**Rv2695 Conserved hypothetical alanine rich protein, Mycobacterium tuberculosis [I6Y1I1]**

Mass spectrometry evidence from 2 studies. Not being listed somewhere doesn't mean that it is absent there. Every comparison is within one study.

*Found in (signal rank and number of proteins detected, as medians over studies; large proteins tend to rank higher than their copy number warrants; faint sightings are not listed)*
• cultured cells: #1300 of 2100 (2 studies, 970 to 1600)

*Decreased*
• zinc-limited vs zinc-replete medium [Mycobacterium tuberculosis H37Rv cultures in Sauton's medium]: quantified only in Zn replete (n=3)
• corramycin (0.125x MIC, 5 d) vs DMSO [Mycobacterium tuberculosis H37Ra cells grown in 7H9 medium with OADC]: 1.6-fold (n=4)